ZNF273 Zinc finger protein 273 in Homo sapiens [Q14593]

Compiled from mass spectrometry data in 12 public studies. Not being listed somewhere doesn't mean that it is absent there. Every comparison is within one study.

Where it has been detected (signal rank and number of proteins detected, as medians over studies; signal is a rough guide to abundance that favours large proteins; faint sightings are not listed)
HAP1 cells; #4600 of 7100 (1 study)
T-ALL cells; #5000 of 7500 (1 study)
NCI-H660 cells; #5800 of 9500 (1 study)
iPSC-derived cardiomyocytes; #6500 of 11000 (1 study)
trophectoderm-like cells; #5800 of 8600 (1 study)
PC-3 cells; #6200 of 9000 (1 study)

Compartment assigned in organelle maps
nucleolus; HEK293 cells
nucleus; Flp-In 293 cells

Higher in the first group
auxin-induced UPF1 depletion (24 h) vs DMSO, in human HCT116 cells with auxin-inducible degron-tagged UPF1: 2.5-fold (n=4)

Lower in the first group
covalent PIN1 inhibitor CL41 vs DMSO, in cultured human cells: 1.4-fold (n=2)
gefitinib-resistant HCC827/GR vs parental HCC827, in human HCC827 lung adenocarcinoma cells: quantified only in HCC827 parental (n=3)
day 2 vs day 0 of neuronal differentiation, in H9 human embryonic stem cells differentiating into induced neurons by NGN2 induction: 1.7-fold (n=2)
day 4 vs day 0 of neuronal differentiation, in H9 human embryonic stem cells differentiating into induced neurons by NGN2 induction: 2-fold (n=2)
day 6 vs day 0 of neuronal differentiation, in H9 human embryonic stem cells differentiating into induced neurons by NGN2 induction: 1.9-fold (n=2)
day 8 vs day 0 of neuronal differentiation, in H9 human embryonic stem cells differentiating into induced neurons by NGN2 induction: 2.1-fold (n=2); this study has 2 more such comparisons

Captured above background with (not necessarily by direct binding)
N-terminally FLAG-HA-tagged FAM98B pull-down vs parental cells without construct, in anti-FLAG pull-downs from human HEK Flp-In T-REx 293 cells: 2.1-fold (n=3)